Title: Mesocricetus auratus Hnrnpul2 (Heterogeneous nuclear ribonucleoprotein U-like protein 2 isoform X1)

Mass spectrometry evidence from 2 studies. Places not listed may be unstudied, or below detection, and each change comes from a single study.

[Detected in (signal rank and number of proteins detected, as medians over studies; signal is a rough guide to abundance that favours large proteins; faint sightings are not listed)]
- BHK-21 cells: no. 450 of 7000 (1 study)
- inferior colliculus: no. 680 of 5000 (1 study)

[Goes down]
- hamster BHK-21 fibroblast cells; 4 °C cold exposure vs 37 °C: 1.4x (n=4)